Title: Helicobacter pylori minC – Probable septum site-determining protein MinC [Q9ZM51]

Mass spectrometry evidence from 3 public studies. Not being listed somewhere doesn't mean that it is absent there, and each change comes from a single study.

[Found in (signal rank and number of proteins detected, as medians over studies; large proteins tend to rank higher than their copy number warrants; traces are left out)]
cultured cells [#950 of 1900 (2 studies, 660 to 1200)]

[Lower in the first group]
trypsin shaving vs no trypsin, 10 min, PFA-fixed cells [shaving supernatant of live Helicobacter pylori strain J99 cells]: 1.7× (n=4)
trypsin shaving vs no trypsin, 20 min, PFA-fixed cells [shaving supernatant of live Helicobacter pylori strain J99 cells]: 1.8× (n=4)